sec8 (Exocyst complex component sec8), Schizosaccharomyces pombe [O74562]

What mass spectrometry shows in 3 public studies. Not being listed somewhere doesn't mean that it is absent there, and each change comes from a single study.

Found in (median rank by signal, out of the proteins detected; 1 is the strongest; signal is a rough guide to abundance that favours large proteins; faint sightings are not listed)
* cultured cells — rank 2200 of 3600 (1 study)

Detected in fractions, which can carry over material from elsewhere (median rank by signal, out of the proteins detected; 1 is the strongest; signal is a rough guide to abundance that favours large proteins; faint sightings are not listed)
* cultured cells, culture medium — rank 48 of 2800 (1 study)

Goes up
* phosphate-free medium for 8 h vs before starvation [Schizosaccharomyces pombe whole-cell lysates]: 1.5-fold
* phosphate-free medium for 12 h vs before starvation [Schizosaccharomyces pombe whole-cell lysates]: 1.7-fold
* phosphate-free medium for 24 h vs before starvation [Schizosaccharomyces pombe whole-cell lysates]: 1.9-fold